## NRF1, Nuclear respiratory factor 1 in Chlorocebus sabaeus

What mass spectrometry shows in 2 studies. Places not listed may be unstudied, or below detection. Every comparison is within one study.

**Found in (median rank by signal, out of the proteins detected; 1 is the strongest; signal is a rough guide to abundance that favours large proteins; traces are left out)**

- COS-7 cells; #3500 of 7900 (1 study)
- Vero E6 cells (Chlorocebus sabaeus with Severe acute respiratory syndrome coronavirus 2); #4200 of 6100 (1 study)
- Vero E6 cells; #4200 of 6100 (1 study)